LAMP2, Lysosomal associated membrane protein 2 in Felis catus

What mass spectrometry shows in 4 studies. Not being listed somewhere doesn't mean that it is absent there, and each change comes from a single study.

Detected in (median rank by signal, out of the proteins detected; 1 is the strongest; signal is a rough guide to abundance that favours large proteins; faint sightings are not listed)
connective tissue  no. 170 of 1800 (1 study)
oocytes  no. 230 of 3200 (1 study)
urine  no. 66 of 200 (1 study)
renal cortex  no. 850 of 2600 (1 study)
renal medulla  no. 840 of 2400 (1 study)
skeletal muscle  no. 1000 of 2100 (1 study)